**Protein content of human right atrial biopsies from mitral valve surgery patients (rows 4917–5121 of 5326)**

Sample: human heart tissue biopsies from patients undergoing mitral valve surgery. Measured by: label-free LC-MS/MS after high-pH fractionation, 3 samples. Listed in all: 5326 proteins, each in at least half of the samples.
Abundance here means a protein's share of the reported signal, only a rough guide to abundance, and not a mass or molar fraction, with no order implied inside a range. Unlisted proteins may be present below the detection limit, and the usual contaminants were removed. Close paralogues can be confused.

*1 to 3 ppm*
gene	name
ABLIM2	Actin-binding LIM protein 2
AMZ2	Archaemetzincin-2
ASAP1	Arf-GAP with SH3 domain, ANK repeat and PH domain-containing protein 1
AUP1	Lipid droplet-regulating VLDL assembly factor AUP1
AVL9	Late secretory pathway protein AVL9 homolog
CD2BP2	CD2 antigen cytoplasmic tail-binding protein 2
CNOT2	CCR4-NOT transcription complex subunit 2
CORO2B	coronin, actin binding protein, 2B
CPM	Carboxypeptidase M
CSF1R	Macrophage colony-stimulating factor 1 receptor
CUL4B	cullin 4B
DCP1A	mRNA-decapping enzyme 1A
DDX18	ATP-dependent RNA helicase DDX18
DDX50	ATP-dependent RNA helicase DDX50
DVL2	Segment polarity protein dishevelled homolog DVL-2
EEPD1	Endonuclease/exonuclease/phosphatase family domain-containing protein 1
EXOSC6	Exosome complex component MTR3
FBXW5	F-box/WD repeat-containing protein 5
HDAC6	Protein deacetylase HDAC6
HYCC1	Hyccin
IRF2BPL	Probable E3 ubiquitin-protein ligase IRF2BPL
KCTD9	BTB/POZ domain-containing protein KCTD9
KDM3B	Lysine-specific demethylase 3B
KIAA0319L	Dyslexia-associated protein KIAA0319-like protein
KIAA1671	Uncharacterized protein KIAA1671
KIAA2013	Uncharacterized protein KIAA2013
MAST4	Microtubule-associated serine/threonine-protein kinase 4
MED4	Mediator of RNA polymerase II transcription subunit 4
MICAL1	[F-actin]-monooxygenase MICAL1
MICAL2	[F-actin]-monooxygenase MICAL2
MPDU1	Mannose-P-dolichol utilization defect 1 protein
MTERF3	Transcription termination factor 3, mitochondrial
MYADM	Myeloid-associated differentiation marker
NKIRAS2	NF-kappa-B inhibitor-interacting Ras-like protein 2
NME7	Nucleoside diphosphate kinase homolog 7
NT5DC3	5'-nucleotidase domain-containing protein 3
PARN	Poly(A)-specific ribonuclease PARN
PEBP4	Phosphatidylethanolamine-binding protein 4
PPP1R3F	Protein phosphatase 1 regulatory subunit 3F
PPP4R3A	Serine/threonine-protein phosphatase 4 regulatory subunit 3A
PTPMT1	Phosphatidylglycerophosphatase and protein-tyrosine phosphatase 1
QRICH1	Transcriptional regulator QRICH1
RIPK1	Receptor-interacting serine/threonine-protein kinase 1
SHB	SH2 domain-containing adapter protein B
SRPX	Sushi repeat-containing protein SRPX
STXBP2	Syntaxin-binding protein 2
TOP3B	DNA topoisomerase 3-beta-1
TRIM72	Tripartite motif-containing protein 72
TRIQK	Triple QxxK/R motif-containing protein
UCK1	Uridine-cytidine kinase 1
YPEL5	Protein yippee-like 5
ZNF185	Zinc finger protein 185

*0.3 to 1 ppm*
symbol	name
ABCA9	ATP-binding cassette sub-family A member 9
ACBD6	Acyl-CoA-binding domain-containing protein 6
ACSL5	Long-chain-fatty-acid--CoA ligase 5
ADGRL2	Adhesion G protein-coupled receptor L2
AGTPBP1	ATP/GTP binding protein 1
AHCYL2	Adenosylhomocysteinase 3
AIF1L	Allograft inflammatory factor 1-like
AKAP6	A-kinase anchor protein 6
AMOT	Angiomotin
AMPH	Amphiphysin
AQR	RNA helicase aquarius
ARHGAP25	Rho GTPase-activating protein 25
ATM	Serine-protein kinase ATM
ATP6AP1	V-type proton ATPase subunit S1
BLTP3A	Bridge-like lipid transfer protein family member 3A
BPI	Bactericidal permeability-increasing protein
CAMSAP2	Calmodulin-regulated spectrin-associated protein 2
CASP3	Caspase-3
CD302/LY75	CD302 antigen
CDC27	Cell division cycle protein 27 homolog
CDC40	Pre-mRNA-processing factor 17
CDC42EP2	Cdc42 effector protein 2
CDC73	Parafibromin
CDIPT	CDP-diacylglycerol--inositol 3-phosphatidyltransferase
CFAP20	Cilia- and flagella-associated protein 20
CHAMP1	Chromosome alignment-maintaining phosphoprotein 1
CHST14	Carbohydrate sulfotransferase 14
CPSF3	Cleavage and polyadenylation specificity factor subunit 3
CTBS	Di-N-acetylchitobiase
CTCF	Transcriptional repressor CTCF
CTNNAL1	Alpha-catulin
CUEDC2	CUE domain-containing protein 2
CYRIA	CYFIP-related Rac1 interactor A
CYTH1	cytohesin 1
DBR1	Lariat debranching enzyme
DCAF1	DDB1- and CUL4-associated factor 1
DDX24	ATP-dependent RNA helicase DDX24
DNAL1	Dynein axonemal light chain 1
DPF2	Zinc finger protein ubi-d4
EGFLAM	Pikachurin
EIF2D	Eukaryotic translation initiation factor 2D
EMG1	Ribosomal RNA small subunit methyltransferase NEP1
ENPP1	ectonucleotide pyrophosphatase/phosphodiesterase 1
ENTPD5	Nucleoside diphosphate phosphatase ENTPD5
EXOSC3	Exosome complex component RRP40
EYA4	EYA transcriptional coactivator and phosphatase 4
FAM219B	Protein FAM219B
FBXL18	F-box/LRR-repeat protein 18
FEN1	Flap endonuclease 1
FGF2	Fibroblast growth factor 2
FUT11	GDP-fucose protein O-fucosyltransferase 4
GBA1	Lysosomal acid glucosylceramidase
GLRX2	Glutaredoxin-2, mitochondrial
GNA12	Guanine nucleotide-binding protein subunit alpha-12
GORASP1	Golgi reassembly-stacking protein 1
GSTM5	Glutathione S-transferase Mu 5
GTF2F1	General transcription factor IIF subunit 1
HCK	HCK proto-oncogene, Src family tyrosine kinase
HCN4	Potassium/sodium hyperpolarization-activated cyclic nucleotide-gated channel 4
HDAC11	Histone deacetylase 11
HDAC5	Histone deacetylase 5
IDNK	Probable gluconokinase
IDUA	Alpha-L-iduronidase
IL6ST	Interleukin-6 receptor subunit beta
INTS11	Integrator complex subunit 11
ITPRIP	Inositol 1,4,5-trisphosphate receptor-interacting protein
KAT8	Histone acetyltransferase KAT8
LAGE3	EKC/KEOPS complex subunit LAGE3
LIG3	DNA ligase 3
LMBRD2	G-protein coupled receptor-associated protein LMBRD2
LPCAT1	Lysophosphatidylcholine acyltransferase 1
LPIN3	Phosphatidate phosphatase LPIN3
LRRC8C	Volume-regulated anion channel subunit LRRC8C
MADD	MAP kinase-activating death domain protein
MAPKAP1	Target of rapamycin complex 2 subunit MAPKAP1
MDN1	Midasin
MGAT1	Alpha-1,3-mannosyl-glycoprotein 2-beta-N-acetylglucosaminyltransferase
MORF4L1	Mortality factor 4-like protein 1
MRTO4	mRNA turnover protein 4 homolog
MSH3	DNA mismatch repair protein Msh3
MSH6	DNA mismatch repair protein Msh6
MTO1	5-taurinomethyluridine-[tRNA] synthase subunit MTO1, mitochondrial
MTRR	Methionine synthase reductase
MXRA8	Matrix remodeling-associated protein 8
MYBBP1A	Myb-binding protein 1A
NCF2	Neutrophil cytosol factor 2
NCOA5	Nuclear receptor coactivator 5
NCS1	Neuronal calcium sensor 1
NEFH	Neurofilament heavy polypeptide
NFKBIA	NF-kappa-B inhibitor alpha
NRCAM	Neuronal cell adhesion molecule
NSUN4	5-cytosine rRNA methyltransferase NSUN4
NUP107	Nuclear pore complex protein Nup107
NUP210	Nuclear pore membrane glycoprotein 210
NUP50	Nuclear pore complex protein Nup50
OAS2	2'-5'-oligoadenylate synthase 2
OCIAD2	OCIA domain-containing protein 2
OSBPL11	Oxysterol-binding protein-related protein 11
PAPOLA	Poly(A) polymerase alpha
PARP14	Protein mono-ADP-ribosyltransferase PARP14
PARP16	Protein mono-ADP-ribosyltransferase PARP16
PDE5A	cGMP-specific 3',5'-cyclic phosphodiesterase
PET117	Protein PET117 homolog, mitochondrial
PGAP4	GPI-N-acetylgalactosamine transferase PGAP4
PIP5K1A	Phosphatidylinositol 4-phosphate 5-kinase type-1 alpha
POLE3	DNA polymerase epsilon subunit 3
PPP4R2	Serine/threonine-protein phosphatase 4 regulatory subunit 2
PTDSS1	Phosphatidylserine synthase 1
PTP4A3	Protein tyrosine phosphatase type IVA 3
PTPRG	Receptor-type tyrosine-protein phosphatase gamma
PUM1	Pumilio homolog 1
PXK	PX domain-containing protein kinase-like protein
R3HCC1	R3H and coiled-coil domain-containing protein 1
RANBP6	Ran-binding protein 6
RAPGEF2	Rap guanine nucleotide exchange factor 2
RFC3	Replication factor C subunit 3
RGS10	Regulator of G-protein signaling 10
RPRD2	Regulation of nuclear pre-mRNA domain-containing protein 2
RRS1	Ribosome biogenesis regulatory protein homolog
RSC1A1	Regulatory solute carrier protein family 1 member 1
SASH1	SAM and SH3 domain-containing protein 1
SCFD2	Sec1 family domain-containing protein 2
SCHIP1/IQCJ-SCHIP1	Schwannomin-interacting protein 1
SDC4	Syndecan-4
SELL	L-selectin
SESTD1	SEC14 domain and spectrin repeat-containing protein 1
SFXN5	Sideroflexin-5
SLC12A9	Solute carrier family 12 member 9
SLC25A19	Mitochondrial thiamine pyrophosphate carrier
SMYD2	N-lysine methyltransferase SMYD2
SNX21	Sorting nexin-21
SNX33	Sorting nexin-33
SPTLC2	Serine palmitoyltransferase 2
SUMO3	Small ubiquitin-related modifier 3
TANK	TRAF family member-associated NF-kappa-B activator
TAPT1	Transmembrane anterior posterior transformation protein 1 homolog
TCEAL4	Transcription elongation factor A protein-like 4
TMA16	Translation machinery-associated protein 16
TMEM214	Transmembrane protein 214
TRAPPC1	Trafficking protein particle complex subunit 1
VEGFA	vascular endothelial growth factor A
VPS8	Vacuolar protein sorting-associated protein 8 homolog
WASF3	Actin-binding protein WASF3
WDR18	WD repeat-containing protein 18
WDR7	WD repeat-containing protein 7
WTAP	Pre-mRNA-splicing regulator WTAP
YOD1	Ubiquitin thioesterase OTU1
YY1/YY2	Transcriptional repressor protein YY1
ZBTB20	Zinc finger and BTB domain-containing protein 20
ZC3H7A	Zinc finger CCCH domain-containing protein 7A
ZCCHC24	Zinc finger CCHC domain-containing protein 24
ZFAND2B	AN1-type zinc finger protein 2B
ZFP91	E3 ubiquitin-protein ligase ZFP91